Benzoylcarnitine

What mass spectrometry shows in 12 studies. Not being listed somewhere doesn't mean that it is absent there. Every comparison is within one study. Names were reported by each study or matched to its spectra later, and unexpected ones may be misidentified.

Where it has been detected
urine (Homo sapiens) | 3 studies
blood plasma (Mus musculus) | 2 studies
beef (Bos taurus) | 1 study
vaginal fluid (Homo sapiens) | 1 study
feces (Homo sapiens) | 1 study
blood serum (Homo sapiens) | 1 study
mesenteric lymph node (Mus musculus) | 1 study
kidney (Mus musculus) | 1 study
lung (Mus musculus) | 1 study
aorta (Mus musculus) | 1 study
pulmonary artery (Mus musculus) | 1 study